RCOR1 (REST corepressor 1) in Chlorocebus sabaeus

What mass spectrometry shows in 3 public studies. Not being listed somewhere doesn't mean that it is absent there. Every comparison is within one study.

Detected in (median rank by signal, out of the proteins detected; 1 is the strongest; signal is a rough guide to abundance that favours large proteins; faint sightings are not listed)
COS-7 cells	#3100 of 7900 (1 study)
Vero E6 cells (Chlorocebus sabaeus with Severe acute respiratory syndrome coronavirus 2)	#3300 of 5200 (2 studies, 2600 to 4000)
Vero E6 cells	#3400 of 5100 (2 studies, 2600 to 4200)